## LOC_Os12g31800 (Os12g0502200 protein) in Oryza sativa

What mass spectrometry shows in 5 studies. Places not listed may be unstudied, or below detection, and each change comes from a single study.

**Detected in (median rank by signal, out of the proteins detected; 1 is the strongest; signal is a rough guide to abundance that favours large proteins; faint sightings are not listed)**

* cultured cells: rank 260 of 1900 (1 study)
* leaf (Oryza sativa with Magnaporthe oryzae): rank 550 of 2300 (1 study)
* leaf: rank 1900 of 6600 (2 studies, 1400 to 2400)
* anther: rank 1100 of 1700 (1 study)
* shoot: rank 2100 of 4300 (1 study)
* shoot (Oryza sativa with Rhizoctonia solani): rank 2200 of 4300 (1 study)